Zpbp (Zona pellucida binding protein), Rattus norvegicus

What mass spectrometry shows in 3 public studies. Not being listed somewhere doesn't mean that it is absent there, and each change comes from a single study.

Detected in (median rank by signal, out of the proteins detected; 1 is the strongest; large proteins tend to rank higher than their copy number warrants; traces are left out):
* spermatids [#300 of 4200 (1 study)]
* spermatocytes [#370 of 4300 (1 study)]
* testis [#1000 of 4400 (2 studies, 800 to 1200)]
* Sertoli cells [#2100 of 4400 (1 study)]

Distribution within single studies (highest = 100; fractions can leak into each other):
* testis 100

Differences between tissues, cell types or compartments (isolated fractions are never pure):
* Rattus norvegicus; testis vs kidney: quantified only in testis (n=4)